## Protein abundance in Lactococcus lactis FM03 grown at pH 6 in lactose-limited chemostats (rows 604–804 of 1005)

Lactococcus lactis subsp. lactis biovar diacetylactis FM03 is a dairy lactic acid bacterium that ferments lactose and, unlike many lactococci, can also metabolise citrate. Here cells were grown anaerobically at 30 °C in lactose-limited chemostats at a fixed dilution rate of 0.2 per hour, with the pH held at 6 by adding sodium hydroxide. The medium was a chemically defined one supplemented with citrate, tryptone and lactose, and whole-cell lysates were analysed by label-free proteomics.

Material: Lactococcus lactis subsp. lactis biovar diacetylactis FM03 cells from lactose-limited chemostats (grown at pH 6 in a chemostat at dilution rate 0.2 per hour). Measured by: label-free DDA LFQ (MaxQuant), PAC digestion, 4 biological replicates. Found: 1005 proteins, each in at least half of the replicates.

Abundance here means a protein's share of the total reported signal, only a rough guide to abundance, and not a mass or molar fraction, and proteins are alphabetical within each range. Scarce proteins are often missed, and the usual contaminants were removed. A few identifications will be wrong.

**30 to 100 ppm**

| gene or accession | protein name |
| --- | --- |
| acmA | Probable N-acetylmuramidase |
| addA | ATP-dependent helicase/nuclease subunit A |
| azoR2 | FMN-dependent NADH:quinone oxidoreductase 2 |
| cmk | Cytidylate kinase |
| coaD | Phosphopantetheine adenylyltransferase |
| dhaM | PTS-dependent dihydroxyacetone kinase, phosphotransferase subunit DhaM |
| dnaA | Chromosomal replication initiator protein DnaA |
| glgA | Glycogen synthase |
| glpK | Glycerol kinase |
| hprK | HPr kinase/phosphorylase |
| htrA | Serine protease Do-like HtrA |
| kup2 | Probable potassium transport system protein Kup 2 |
| ldh2 | L-lactate dehydrogenase 2 |
| ligA | DNA ligase |
| LL0574 | Probable tautomerase LL0574 |
| metN | Methionine import ATP-binding protein MetN |
| mleS | Malolactic enzyme |
| mnmA | tRNA-specific 2-thiouridylase MnmA |
| murA2 | UDP-N-acetylglucosamine 1-carboxyvinyltransferase 2 |
| murB | UDP-N-acetylenolpyruvoylglucosamine reductase |
| murQ | N-acetylmuramic acid 6-phosphate etherase |
| nadK | NAD kinase |
| nagB | Glucosamine-6-phosphate deaminase |
| NZ_MF150536.1_prot_32 | DeoR/GlpR family DNA-binding transcription regulator |
| NZ_MF150537.1_prot_WP_010891645.1_2 | hypothetical protein |
| oppD | murein tripeptide/oligopeptide ABC transporter ATP-binding protein OppD |
| opuAA | Glycine betaine transport ATP-binding protein OpuAA |
| polC | DNA polymerase III PolC-type |
| prfB | Peptide chain release factor 2 |
| proA | Gamma-glutamyl phosphate reductase |
| pyrE | Orotate phosphoribosyltransferase |
| pyrR | Pyrimidine operon regulatory protein |
| rnc | Ribonuclease 3 |
| rnhB | Ribonuclease HII |
| rnz | Ribonuclease Z |
| rsmA | Ribosomal RNA small subunit methyltransferase A |
| rsmG | Ribosomal RNA small subunit methyltransferase G |
| ruvB | Holliday junction branch migration complex subunit RuvB |
| secY | Protein translocase subunit SecY |
| sepF | Cell division protein SepF |
| tdk | Thymidine kinase |
| thrB | Homoserine kinase |
| tilS | tRNA(Ile)-lysidine synthase |
| uvrB | UvrABC system protein B |
| WP_003129407.1 | GNAT family N-acetyltransferase |
| WP_003129430.1 | GntR family transcriptional regulator |
| WP_003129497.1 | oxygen-insensitive NADPH nitroreductase |
| WP_003129509.1 | phosphoglycerate dehydrogenase |
| WP_003129542.1 | hypothetical protein |
| WP_003129543.1 | SPFH domain-containing protein |
| WP_003129660.1 | vitamin B12 independent methionine synthase |
| WP_003129897.1 | GNAT family N-acetyltransferase |
| WP_003129980.1 | penicillin-binding protein 1A |
| WP_003130055.1 | hypoxanthine phosphoribosyltransferase |
| WP_003130113.1 | MarR family transcriptional regulator |
| WP_003130188.1 | diaminopimelate decarboxylase |
| WP_003130205.1 | ABC transporter ATP-binding protein/permease |
| WP_003130302.1 | nucleoside triphosphate pyrophosphohydrolase family protein |
| WP_003130318.1 | pyruvate formate lyase-activating protein |
| WP_003130326.1 | alcohol dehydrogenase AdhP |
| WP_003130358.1 | demethylmenaquinone methyltransferase |
| WP_003130394.1 | 3-deoxy-7-phosphoheptulonate synthase |
| WP_003130445.1 | ABC transporter permease/substrate binding protein |
| WP_003130471.1 | GntR family transcriptional regulator |
| WP_003130475.1 | response regulator transcription factor |
| WP_003130484.1 | universal stress protein |
| WP_003130506.1 | membrane protein insertase YidC |
| WP_003130634.1 | HD domain-containing protein |
| WP_003130650.1 | NUDIX hydrolase |
| WP_003130677.1 | hypothetical protein |
| WP_003130710.1 | KH domain-containing protein |
| WP_003130794.1 | 5-methylthioadenosine/adenosylhomocysteine nucleosidase |
| WP_003130881.1 | phosphate ABC transporter substrate-binding protein PstS family protein |
| WP_003130943.1 | RNase adapter RapZ |
| WP_003131197.1 | DUF2325 domain-containing protein |
| WP_003131262.1 | helix-turn-helix domain-containing protein |
| WP_003131349.1 | TlyA family RNA methyltransferase |
| WP_003131352.1 | DNA repair protein RecN |
| WP_003131377.1 | GTP pyrophosphokinase family protein |
| WP_003131384.1 | universal stress protein |
| WP_003131385.1 | HU family DNA-binding protein |
| WP_003131536.1 | PTS glucose transporter subunit IIA |
| WP_003131561.1 | type 2 isopentenyl-diphosphate Delta-isomerase |
| WP_003131620.1 | GTP pyrophosphokinase family protein |
| WP_003131638.1 | ABC transporter permease |
| WP_003131663.1 | helix-turn-helix transcriptional regulator |
| WP_003131754.1 | cysteine desulfurase |
| WP_003132047.1 | acetolactate decarboxylase |
| WP_003132060.1 | DNA helicase PcrA |
| WP_003132089.1 | acyl-[acyl-carrier-protein] thioesterase |
| WP_003132109.1 | dihydropteroate synthase |
| WP_003132114.1 | deoxynucleoside kinase |
| WP_003132169.1 | hypothetical protein |
| WP_003132170.1 | RNA-binding S4 domain-containing protein |
| WP_003132255.1 | flavin reductase family protein |
| WP_003132292.1 | phosphocarrier protein HPr |
| WP_003132372.1 | DUF1831 domain-containing protein |
| WP_003132391.1 | YggS family pyridoxal phosphate-dependent enzyme |
| WP_003132450.1 | CBS domain-containing protein |
| WP_003132454.1 | Cof-type HAD-IIB family hydrolase |
| WP_003132465.1 | replicative DNA helicase |
| WP_003132467.1 | phosphotransferase family protein |
| WP_003132471.1 | replication initiation and membrane attachment family protein |
| WP_003132491.1 | YlxQ-related RNA-binding protein |
| WP_003132511.1 | 3-hydroxyacyl-ACP dehydratase FabZ |
| WP_003132555.1 | LTA synthase family protein |
| WP_003132599.1 | dipeptidase PepV |
| WP_004254655.1 | ABC transporter ATP-binding protein |
| WP_004254683.1 | U32 family peptidase |
| WP_004254704.1 | glycoside-pentoside-hexuronide (GPH):cation symporter |
| WP_004254880.1 | hypothetical protein |
| WP_004254890.1 | 3-5 exoribonuclease YhaM family protein |
| WP_004255008.1 | zinc ribbon domain-containing protein |
| WP_004255189.1 | cysteine desulfurase |
| WP_004255238.1 | ABC transporter ATP-binding protein |
| WP_010890679.1 | hypothetical protein |
| WP_010905073.1 | pyridoxal phosphate-dependent aminotransferase |
| WP_010905079.1 | glycerophosphodiester phosphodiesterase |
| WP_010905088.1 | O-acetylhomoserine aminocarboxypropyltransferase/cysteine synthase |
| WP_010905093.1 | ring-cleaving dioxygenase |
| WP_010905109.1 | ParB/RepB/Spo0J family partition protein |
| WP_010905113.1 | ATP-binding cassette domain-containing protein |
| WP_010905172.1 | DUF871 domain-containing protein |
| WP_010905181.1 | polyprenyl synthetase family protein |
| WP_010905197.1 | glycosyltransferase family 1 protein |
| WP_010905203.1 | glycosyltransferase |
| WP_010905219.1 |  |
| WP_010905263.1 | RNA-binding transcriptional accessory protein |
| WP_010905270.1 | hypothetical protein |
| WP_010905284.1 | ABC transporter ATP-binding protein |
| WP_010905297.1 | asparagine synthase B |
| WP_010905321.1 | carbon starvation protein |
| WP_010905393.1 | bifunctional hydroxymethylpyrimidine kinase/phosphomethylpyrimidine kinase |
| WP_010905448.1 | DUF1295 domain-containing protein |
| WP_010905468.1 | single-stranded-DNA-specific exonuclease RecJ |
| WP_010905479.1 | type I restriction endonuclease subunit R |
| WP_010905480.1 | type I restriction-modification system subunit M |
| WP_010905584.1 | excinuclease ABC subunit UvrC |
| WP_010905590.1 | copper-translocating P-type ATPase |
| WP_010905611.1 | CvfD/Ygs/GSP13 family RNA-binding post-transcriptional regulator |
| WP_010905647.1 | hypothetical protein |
| WP_010905656.1 | fructose-specific PTS transporter subunit EIIC |
| WP_010905676.1 | glycosyltransferase family 2 protein |
| WP_010905690.1 | single-stranded DNA-binding protein |
| WP_010905792.1 | ABC transporter substrate-binding protein |
| WP_010905864.1 | site-specific tyrosine recombinase XerD |
| WP_010905873.1 | ribosome biogenesis GTPase YlqF |
| WP_010905994.1 | MerR family transcriptional regulator |
| WP_010906058.1 | DUF438 domain-containing protein |
| WP_010906082.1 | Gfo/Idh/MocA family oxidoreductase |
| WP_010906108.1 | O-methyltransferase |
| WP_010906112.1 | (Fe-S)-binding protein |
| WP_010906114.1 | histidine phosphatase family protein |
| WP_010906157.1 | pyridoxal phosphate-dependent aminotransferase |
| WP_010906161.1 | linear amide C-N hydrolase |
| WP_010906171.1 | cysteine desulfurase |
| WP_010906192.1 | biotin--[acetyl-CoA-carboxylase] ligase |
| WP_010906195.1 | pyridoxal phosphate-dependent aminotransferase |
| WP_010906232.1 | tRNA dihydrouridine synthase DusB |
| WP_010906257.1 | hypothetical protein |
| WP_010906261.1 | S1 RNA-binding domain-containing protein |
| WP_010906325.1 | RIP metalloprotease RseP |
| WP_010906331.1 | glycosyltransferase family 4 protein |
| WP_010906362.1 | B3/4 domain-containing protein |
| WP_010906389.1 | hypothetical protein |
| WP_010906403.1 | Crp/Fnr family transcriptional regulator |
| WP_011834703.1 | recombinase family protein |
| WP_012897518.1 | LysR family transcriptional regulator |
| WP_014570380.1 | glutamyl aminopeptidase |
| WP_017864167.1 | inositol monophosphatase family protein |
| WP_021214413.1 | class I SAM-dependent RNA methyltransferase |
| WP_021214458.1 | hydroxymethylglutaryl-CoA synthase |
| WP_021214482.1 | alpha-mannosidase |
| WP_021214501.1 | tetratricopeptide repeat protein |
| WP_021214593.1 | Gfo/Idh/MocA family oxidoreductase |
| WP_021214941.1 | ATP-dependent nuclease subunit B |
| WP_021722957.1 | exodeoxyribonuclease III |
| WP_023349082.1 | glycosyltransferase family 2 protein |
| WP_023349178.1 | helix-turn-helix domain-containing protein |
| WP_023349270.1 | hydrolase |
| WP_031296407.1 | nitroreductase family protein |
| WP_031296465.1 | rRNA large subunit pseudouridine synthase E |
| WP_031296478.1 | nicotinate phosphoribosyltransferase |
| WP_031296728.1 | UDP-N-acetylglucosamine 1-carboxyvinyltransferase |
| WP_031296762.1 | nicotinate-nucleotide adenylyltransferase |
| WP_031296899.1 | threonylcarbamoyl-AMP synthase |
| WP_047686966.1 | tyrosine protein phosphatase |
| WP_076996910.1 | multidrug efflux ABC transporter LmrCD subunit C |
| WP_081172298.1 | type I restriction-modification system subunit M |
| WP_081172308.1 | Nramp family divalent metal transporter |
| WP_086383574.1 | phosphate acyltransferase PlsX |
| WP_086383627.1 | phosphate/phosphite/phosphonate ABC transporter substrate-binding protein |
| WP_086383634.1 | hypothetical protein |
| WP_086383691.1 | Fic family protein |
| WP_086383698.1 | hypothetical protein |
| WP_086383701.1 | RepB family plasmid replication initiator protein |
| WP_086383703.1 | HTH domain-containing protein |
| WP_086383715.1 | RepB family plasmid replication initiator protein |
| WP_153916779.1 | carboxylate--amine ligase |
| WP_157661443.1 | thiol reductant ABC exporter subunit CydD |
| yidC1 | Membrane protein insertase YidC 1 |